Chaetomium thermophilum CTHT_0053400 Glycosyltransferase family 28 N-terminal domain-containing protein [G0SDY0]

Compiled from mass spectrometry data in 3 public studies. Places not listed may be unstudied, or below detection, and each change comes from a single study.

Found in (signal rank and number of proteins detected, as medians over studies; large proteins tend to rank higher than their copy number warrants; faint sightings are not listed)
* mycelium [#1500 of 3700 (1 study)]
* cultured cells [#2400 of 5000 (1 study)]

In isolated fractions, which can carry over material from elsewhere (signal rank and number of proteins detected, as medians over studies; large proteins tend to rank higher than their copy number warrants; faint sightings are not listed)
* cultured cells, high-molecular-weight SEC fractions [#750 of 3000 (1 study)]